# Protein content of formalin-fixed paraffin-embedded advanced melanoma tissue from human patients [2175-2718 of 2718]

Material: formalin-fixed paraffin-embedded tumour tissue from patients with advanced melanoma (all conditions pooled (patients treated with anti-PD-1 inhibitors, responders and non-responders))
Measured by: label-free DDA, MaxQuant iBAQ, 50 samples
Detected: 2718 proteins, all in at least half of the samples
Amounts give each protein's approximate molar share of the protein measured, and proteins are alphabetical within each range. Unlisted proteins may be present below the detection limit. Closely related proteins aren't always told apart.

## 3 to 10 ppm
ABCE1
ABCF2
ABCF3
ABHD11
ABHD12
ABI2
ABI3BP
ADA
ADPGK
AHCYL1
AHSA1
ALDH18A1
ALDH1A3
ALDH3A2
ALPL
AP2B1
APOBR
ARID1A
ARL3
ARL6IP6
ARMCX2
ATP1A2
ATP2B1
ATP5PB
ATP6AP1
ATP6V1C1
BAG2
BAIAP2
BCAM
BLOC1S5
BST1
BZW2
C11orf68
C2
CAMK2D
CARM1
CASC3
CASP3
CBX8
CCDC152
CDC73
CDK5
CES1
CFAP44
CGGBP1
CHAMP1
CHERP
CHL1
CNOT2
COASY
CPOX
CPS1
CPT1A
CRAT
CSNK1D
CTBP2
CTNNBL1
CUL3
CYB5R1
DAG1
DEF6
DIAPH1
DKC1
DLG1
DNAJC11
DNMT1
DOCK6
DOCK7
DPF2
EEFSEC
EFEMP1
EIF2B2
EIF3H
EMC2
EML3
ENG
EPB41L1
EPB42
EPPK1
EPS15L1
ERGIC1
ETF1
EVC
F12
FAF1
FBLN5
FBN1
FGL2
FHOD1
FKBP7
FMR1
FNBP1
FNDC3B
FYB1
GAPVD1
GAS7
GBA1
GBP2
GBP5
GGT5
GMPS
GNL1
GOLGA3
GPHN
GPS1
GPX4
GRIPAP1
GRSF1
GSPT1/GSPT2
GTF2I
HACD3
HADH
HDHD2
HECTD3
HIP1
HMBS
HNRNPLL
HTRA2
IDH3B
IGF2R
IK
IKBKG
INPPL1
IQGAP2
ISLR
ITGAL
ITIH5
ITPKB
KIF13B
KPNA2
KRT79
L1CAM
LAD1
LBR
LGMN
LIMD1
LMOD1
LONP1
LSM14A
LUZP1
LYPLA1
MACF1
MAOB
MAP2
MATN2
MBLAC2
MCL1
MCM2
MCM4
MCM6
ME2
MEF2D
MEPCE
MIA3
MICAL1
MINK1
MLST8
MMP2
MMRN2
MRI1
MRPL11
MRPL2
MRPL38
MRPL46
MRPS22
MTA1
MTHFS
MTSS2
MYH2
MYH7
MYLK
MYO1B
MYO1E
NAGA
NAPG
NCBP2
NCK2
NDUFA9
NECTIN1
NEMF
NEU1
NFS1
NFYC
NIT1
NOB1
NOMO1/NOMO3/NOMO2
NOP14
NOP2
NOP58
NSUN2
NUP133
NUP153
NUP50
OS9
PAFAH1B1
PAK4
PAPSS2
PARP10
PC
PCDH7
PCYOX1
PDE12
PDGFRB
PELP1
PEX14
PHLDB1
PI4KA
PIKFYVE
PITRM1
PKN1
PKP1
PLRG1
PNKP
PNPT1
PODN
POFUT1
POGLUT1
POLR2A
POM121C/POM121B/POM121
POR
PPFIA1
PPID
PPP1R13L
PPP1R21
PPP5C
PPP6R1
PRKAA1
PRPF8
PRRX1/PRRX2
PSAP
PSAT1
PSMD1
PSMD13
PSMD8
PSME3IP1
PTDSS2
PTPN23
PUM1
QPCTL
QSOX1
RAB3GAP1
RAB9A
RAD21
RAE1
RANBP10
RBL1
RBM25
RBMS3/RBMS1
RELA
REPS1
RETSAT
RIC8A
RING1
RIOX1
RMDN3
ROCK1
RPRD2
RPS6KA3
RSU1
SAP130
SAP30BP
SARM1
SARS2
SCAF4
SCLY
SERPINA5
SGTA
SHC1
SHFL
SHTN1
SIGLEC1
SIPA1
SLC27A3
SLC9A1
SMAD2/SMAD3/SMAD9
SMARCA2
SMARCA4
SNRNP200
SNX30
SPATS2L
SQOR
SRC
SSRP1
STAB1
STAT3
STUB1
STXBP2
SUPT16H
SUPT5H
SUPT6H
SYMPK
TACC1
TAP2
TBC1D10C
TEX264
THBS2
THEM6
TMOD1
TMX2
TOMM70
TOP1
TOR1AIP2
TP53I3
TPPP
TRA2A
TRIP10
TRPV2
TSG101
UBL7
USP8
UTRN
VASN
WDR18
WDR37
WDR81
WDR91
XPC
XPO1
YTHDC1
ZC3H14
ZCCHC8
ZDHHC5
ZNF512

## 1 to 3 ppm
ABCB6
ACTR5
ADAM17
AFDN
AGL
AHCTF1
ANK2
AP2A1
APP
AQR
ARAP1
ARFGEF1
ARHGAP45
ARHGEF11
ARID1B
ASAP1
ATL3
BRD4
C5
C8B
CARMIL1
CBL
CD109
CDC42BPB
CEMIP2
CIC
CILP
CLASP2
CLIP2
CNOT1
CNTNAP3/CNTNAP3B
COBLL1
COG1
COL11A1
COL21A1
COL5A3
COL6A6
COL7A1
CPD
CPNE3
CTDP1
CUX1
DHX30
DHX38
DIDO1
DIP2B
DIS3
DPP9
DPYD
DSC2
EIF4G3
ENOPH1
ERC1
EXOC4
EXOC8
FAM114A2
FAM83H
FCHSD1
FMNL1
FOXK2
GAK
GCN1
GFPT1
GOLGA4
GOLGB1
GRK2
HIP1R
HMCN1
HSPA12A
IPO4
IPO9
IRF2BP1
ITCH
ITGA1
ITGA7
ITGAX
ITGB4
ITGB5
KDM2A
KDM3B
KRT78
LAMA3
LARS1
LMO7
LRRK1
MAP4K4
MED14
MICAL3
MMUT
MOV10
MSH2
MSH6
MTCL2
MTREX
MXRA5
MYO1G
MYO6
MYO9B
NADK2
NCBP3
NCOR2
NFATC2
NFKB1
NKRF
NUDT19
NXF1
OAS3
OPA1
PCDH1
PCIF1
PCOLCE
PDHX
PDS5A
PIK3R2
PKN2
PLAA
PLXNB2
POLR2B
PPFIBP1
PPP1R10
PTGS1
PTK2
PTPN1
PTPRS
PXDN
QNG1
RAB11FIP1
RAB11FIP5
RABEP1
RABEP2
RAI14
RANBP2
RANBP9
RAP1GDS1
RAPH1
RBM26
RBM27
RELCH
RNF213
RNF40
RRP12
SCP2
SEC23B
SEC24B
SEL1L
SEMA3C
SIN3A
SLC27A1
SLC27A4
SLC38A10
SMCHD1
SMTN
SPON1
SPTBN2
SRPRA
STRN3
STX16
SUGP2
SYNPO
TCHH
TCOF1
TIMM44
TJP2
TNFAIP2
TNRC18
TNS2
TNS3
TRIOBP
TSC2
TTN
U2SURP
UBA7
UBE2O
UBR4
UNC45A
UROD
USP15
USP47
WDR33
WDR44
WDR74
WRNIP1
ZC3H11A
ZMPSTE24
ZNF638

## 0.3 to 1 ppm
AKAP13
CCDC158
CDK12
CEP131
DAB2IP
DYSF
EP400
FMN1
FYCO1
GEMIN5
GFM1
HRNR
ITSN1
KIF15
LNPEP
LRBA
MAP1A
MTHFD1L
NUP210
PARP4
PCM1
PDE4DIP
PDS5B
PKP4
PLCB3
POGZ
PPIP5K2
PRX
RNF31
SVIL
SYNE3
USP9X
XIRP1
ZNF318

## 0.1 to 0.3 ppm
NEB
SYNE2